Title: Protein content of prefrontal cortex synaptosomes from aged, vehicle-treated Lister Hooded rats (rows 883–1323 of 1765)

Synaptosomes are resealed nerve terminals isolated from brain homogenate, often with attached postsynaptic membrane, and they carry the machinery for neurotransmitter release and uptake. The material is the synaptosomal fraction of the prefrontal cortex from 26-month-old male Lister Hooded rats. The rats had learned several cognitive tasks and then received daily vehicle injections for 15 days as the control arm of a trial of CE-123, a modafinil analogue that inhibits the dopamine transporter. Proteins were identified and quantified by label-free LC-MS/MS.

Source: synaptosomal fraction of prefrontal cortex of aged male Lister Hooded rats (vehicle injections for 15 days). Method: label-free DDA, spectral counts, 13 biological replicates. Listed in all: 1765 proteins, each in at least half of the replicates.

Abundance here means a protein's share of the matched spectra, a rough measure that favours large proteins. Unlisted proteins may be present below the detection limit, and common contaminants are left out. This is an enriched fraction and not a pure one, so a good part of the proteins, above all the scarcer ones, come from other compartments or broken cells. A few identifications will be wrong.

Fabp3: 0.027%; Fdxr: 0.027%; Kif5b: 0.027%; Gabra5/Gabra1: 0.027%; Rpl27: 0.027%; Anxa4: 0.027%; Pmpca: 0.027%; Rcn2: 0.027%; Tomm20: 0.027%; Rps7: 0.027%.
Rps15a: 0.027%; Prpsap2: 0.027%; H1-6/H1-4: 0.027%; Lamtor1: 0.027%; Trpv2: 0.027%; Psmc5: 0.026%; Exoc3: 0.026%; Psmb3: 0.026%; Xpnpep1: 0.026%; Cend1: 0.026%.
Ptprn2: 0.026%; Hcn1: 0.026%; Itpa: 0.026%; Psmb5: 0.026%; Strap: 0.026%; Igh-1a: 0.026%; Hsd17b12: 0.026%; Mt-nd4: 0.026%; Rab3gap1: 0.026%; Rpl23: 0.026%.
Ran: 0.026%; Tomm40l: 0.026%; Crk: 0.026%; Rps3a: 0.026%; Fahd1: 0.026%; Rps21: 0.026%; Eif4h: 0.025%; Capn2: 0.025%; Itm2c: 0.025%; Grin2a: 0.025%.
Kcnd2: 0.025%; Pak3: 0.025%; Armcx3: 0.025%; Hnrnpa1: 0.025%; Syt12: 0.025%; Eif2s1: 0.025%; Cox7a2: 0.025%; Psmc2: 0.025%; Ptpn11: 0.025%; Stmn1/Stmn2: 0.025%.
Micu1: 0.025%; Prdx4: 0.025%; Rufy3: 0.025%; Rmdn3: 0.025%; S100a1: 0.025%; Rpl21: 0.025%; Uso1: 0.025%; Synj2bp: 0.025%; Caprin1: 0.025%; Psma7: 0.025%.
A1m: 0.025%; Rab3gap2: 0.025%; Inpp4a: 0.024%; D2hgdh: 0.024%; Thop1: 0.024%; Rexo2: 0.024%; Ndufs4: 0.024%; Cd99l2: 0.024%; Grm1: 0.024%; Rps11: 0.024%.
Rpl13a: 0.024%; Fbxl16: 0.024%; Trappc3: 0.024%; Dynlrb1: 0.024%; Aldh4a1: 0.024%; H2aj/H2ac25: 0.024%; Itfg1: 0.024%; Rps18: 0.024%; Timm44: 0.024%; Acot2/Acot1: 0.024%.
Rpl18: 0.024%; Vps29: 0.024%; Kars1: 0.024%; Dync1li2: 0.024%; Cask: 0.024%; Tprg1l: 0.024%; Tmem11: 0.024%; Rps19: 0.024%; Ube2v2: 0.024%; Vcl: 0.024%.
Cd47: 0.024%; Adh5: 0.023%; Frrs1l: 0.023%; Prph/Vim/Des: 0.023%; Eef1d: 0.023%; Crip2: 0.023%; Hpx: 0.023%; Rab3d: 0.023%; Dnaja2: 0.023%; Dpp3: 0.023%.
Pycr2: 0.023%; Pde1b/Pde1c: 0.023%; Arrb1: 0.023%; Rpl13: 0.023%; Txn: 0.023%; Pcp4: 0.023%; Pi4k2a: 0.023%; Cttnbp2: 0.023%; Kif1a: 0.023%; Tomm22: 0.023%.
Synpr: 0.023%; Tm9sf4: 0.023%; Purb: 0.023%; Q6MG12 (Uncharacterized protein C6orf136 homolog): 0.023%; Gnai3: 0.023%; Cttn: 0.023%; Mag: 0.023%; Nlgn3: 0.023%; Slc25a42: 0.023%; Rpl18a: 0.023%.
Exoc2: 0.023%; Cd81: 0.022%; Tjp1: 0.022%; Tecr: 0.022%; Plgrkt: 0.022%; Prkcd: 0.022%; Picalm: 0.022%; Ppp1cc: 0.022%; Adcy5: 0.022%; Pex14: 0.022%.
Copg1: 0.022%; Elob: 0.022%; Gpr37l1: 0.022%; Rpl8: 0.022%; Gsn: 0.022%; Plxna3: 0.022%; Me1: 0.022%; Xpo1: 0.022%; Psma4: 0.022%; Slc25a51: 0.022%.
Gdpd1: 0.022%; Hmgb2/Hmgb1: 0.022%; Aqp4: 0.022%; Camk4: 0.022%; Cd200: 0.022%; Ptpmt1: 0.022%; Epdr1: 0.022%; Grm5: 0.022%; Akr7a2: 0.022%; Plppr4: 0.022%.
Rpl32: 0.022%; Ppp2r2a/Ppp2r2b/Ppp2r2d: 0.022%; Rab27a/Rab27b: 0.022%; Prrt2: 0.022%; Capza1: 0.022%; P11517 (Hemoglobin subunit beta-2): 0.022%; Pgls: 0.021%; Timm10: 0.021%; Dbnl: 0.021%; Actc1/Acta1: 0.021%.
Eif2s3: 0.021%; Sorl1: 0.021%; H2bc1: 0.021%; Clybl: 0.021%; Pyroxd2: 0.021%; Arf6: 0.021%; Myo1d: 0.021%; Esd: 0.021%; Bckdha: 0.021%; Cd9: 0.021%.
Dad1: 0.021%; Akap5: 0.021%; Lrrc57: 0.021%; Rab10/Rab13: 0.021%; Htt: 0.021%; Tagln: 0.021%; Pon2: 0.021%; Serbp1: 0.021%; Gstk1: 0.021%; Copb2: 0.021%.
Phyhipl: 0.021%; Exoc5: 0.021%; Ehd1: 0.02%; Syt2: 0.02%; Cops2: 0.02%; Srr: 0.02%; Ptpra: 0.02%; Grpel1: 0.02%; Tmem35a: 0.02%; Txnrd2: 0.02%.
Kcnc3: 0.02%; Slc25a25: 0.02%; Cacng3: 0.02%; Rps14: 0.02%; Lasp1: 0.02%; Ddah2: 0.02%; Map1s: 0.02%; Psmd13: 0.02%; Pepd: 0.02%; Csnk2b: 0.02%.
Zwint: 0.02%; Strn: 0.02%; Coq8b: 0.02%; Farsa: 0.02%; Pvalb: 0.02%; Crat: 0.02%; Anp32a: 0.02%; Ampd2: 0.02%; Rpl14: 0.02%; Pgam5: 0.02%.
Mavs: 0.02%; Pa2g4: 0.02%; Cltb: 0.02%; Camk1: 0.02%; Psmb1: 0.02%; Rab12: 0.02%; Mapk3: 0.02%; Sparcl1: 0.02%; Coq5: 0.02%; Pdp1: 0.019%.
Rpl30: 0.019%; Pitpnm1: 0.019%; Arfgef1/Arfgef2: 0.019%; Gad1: 0.019%; Snx3: 0.019%; Cpe: 0.019%; Timm9: 0.019%; Sirt5: 0.019%; Hsbp1: 0.019%; Ptges3: 0.019%.
Psma6: 0.019%; Ptp4a2: 0.019%; Stx6: 0.019%; Gabbr1: 0.019%; Btbd8: 0.019%; Cacna2d2: 0.019%; Ech1: 0.019%; Yars1: 0.019%; Hpcal1: 0.019%; Adgrb1: 0.019%.
Calb2: 0.019%; Dnajc10: 0.019%; Tfrc: 0.019%; Cyb5a: 0.019%; Camkk1: 0.019%; Mpp3: 0.019%; Trappc1: 0.019%; Nmt1: 0.019%; Pip4k2c: 0.019%; Mapre2: 0.019%.
Grk2: 0.019%; Dnaja1: 0.019%; Gng7: 0.018%; Ireb2/Aco1: 0.018%; Prepl: 0.018%; Hint1: 0.018%; Copg2: 0.018%; Pisd: 0.018%; Macrod1: 0.018%; Ppp2r5b: 0.018%.
Pdpk1: 0.018%; Eif5: 0.018%; Coq8a: 0.018%; Gas7: 0.018%; Ndufaf4: 0.018%; Agfg1: 0.018%; Them6: 0.018%; Prep: 0.018%; Cnn3: 0.018%; Hint3: 0.018%.
Tuba8: 0.018%; Vac14: 0.018%; Rgs12: 0.018%; Myo18a: 0.018%; Timm10b: 0.018%; Nadk2: 0.018%; Cacng8: 0.018%; Abhd16a: 0.018%; Dync1i2: 0.018%; Mtor: 0.018%.
Eloc: 0.018%; Trim3: 0.018%; Serpina1: 0.017%; Erlin2: 0.017%; Vti1b: 0.017%; Uqcc2: 0.017%; Ensa: 0.017%; Prune1: 0.017%; Rpl9: 0.017%; Rgs7bp: 0.017%.
Chp1: 0.017%; Dctn4: 0.017%; Igsf21: 0.017%; Hagh: 0.017%; Psmd1: 0.017%; Gmfb: 0.017%; Bag5: 0.017%; Tollip: 0.017%; Ncs1: 0.017%; Eci1: 0.017%.
Slc7a5: 0.017%; Mlycd: 0.017%; Brinp1: 0.017%; Dlgap4: 0.017%; Tmed7: 0.017%; Stx7: 0.017%; Uqcrh: 0.017%; Slc2a13: 0.017%; Blvra: 0.017%; Gabra3: 0.017%.
Pars2: 0.017%; Sh3gl3: 0.017%; Ccdc127: 0.016%; Sh3gl1: 0.016%; Akr1b1: 0.016%; Arl6ip5: 0.016%; Cul5: 0.016%; Rogdi: 0.016%; Tp53i11: 0.016%; Acadvl: 0.016%.
Fah: 0.016%; Kcnip4: 0.016%; Eif3c: 0.016%; Phactr1: 0.016%; Fam136a: 0.016%; Arcn1: 0.016%; Elavl4: 0.016%; Cpne9: 0.016%; Psip1: 0.016%; Ist1: 0.016%.
Lin7c: 0.016%; Rbmxl1/Rbmxrtl: 0.016%; Glod4: 0.016%; Hp: 0.016%; Arf5: 0.016%; Cntfr: 0.016%; Celf2: 0.016%; Exoc7: 0.016%; Ssr1: 0.016%; Tmod1: 0.016%.
Ssr4: 0.016%; Cyld: 0.016%; Ptpre: 0.016%; Arl3: 0.016%; Rab4a: 0.016%; Clpb: 0.016%; Khsrp: 0.016%; Cst3: 0.015%; Bckdhb: 0.015%; Tpd52l2: 0.015%.
Dmac2l: 0.015%; Gpx4: 0.015%; Rpl34: 0.015%; Nedd4: 0.015%; Dnm2: 0.015%; Fyn: 0.015%; Mras: 0.015%; Gabarapl2: 0.015%; Gabrb1: 0.015%; Spr: 0.015%.
Faah: 0.015%; Psmc1: 0.015%; Prkca: 0.015%; Cops3: 0.015%; Hdhd2: 0.015%; P20767 (Ig lambda-2 chain C region): 0.015%; Clip2: 0.015%; Tomm34: 0.015%; Cyb5b: 0.015%; Kcnd3: 0.015%.
Jup: 0.015%; Sec11a: 0.015%; Cdipt: 0.015%; Rimbp2: 0.015%; Gpx1: 0.015%; Gps1: 0.015%; Nfs1: 0.015%; Rraga: 0.015%; Brsk2: 0.015%; Svop: 0.015%.
Ecsit: 0.015%; Lamtor3: 0.015%; Necab1: 0.015%; Slc2a1: 0.015%; Rpl15: 0.014%; Rars1: 0.014%; Fam210a: 0.014%; Txn2: 0.014%; Nap1l1: 0.014%; Ccdc47: 0.014%.
Ndufaf3: 0.014%; Stk24: 0.014%; Mark1: 0.014%; Cnr1: 0.014%; Numbl: 0.014%; Rps24: 0.014%; Cbs: 0.014%; Gnb4: 0.014%; Timm8a: 0.014%; Nras: 0.014%.
Osbpl1a: 0.014%; Ptgr2: 0.014%; Map1lc3b: 0.014%; Afdn: 0.014%; Faf2: 0.014%; Prkra: 0.014%; Syt17: 0.014%; Scfd1: 0.014%; Prkaca: 0.014%; Bzw1: 0.014%.
Capns1: 0.014%; Phaf1: 0.014%; Trim46: 0.014%; Pdia4: 0.014%; Mt-co1: 0.014%; Bcas1: 0.014%; Txndc12: 0.014%; Lamp1: 0.014%; S1pr1: 0.014%; Akap7: 0.014%.
Tmem33: 0.014%; Rps23: 0.014%; Gsta4: 0.014%; Enoph1: 0.014%; Arhgap44: 0.014%; Pgrmc2: 0.014%; Enpp5: 0.013%; Fam234b: 0.013%; Eif3a: 0.013%; Lrrc4b/Lrrc4: 0.013%.
Rpl36: 0.013%; Grb2: 0.013%; Cpt2: 0.013%; Ncln: 0.013%; Tppp3: 0.013%; Pik3r4: 0.013%; Cacna1e: 0.013%; Camkk2: 0.013%; Tmem30a: 0.013%; Ptprf: 0.013%.
Sh3glb1: 0.013%.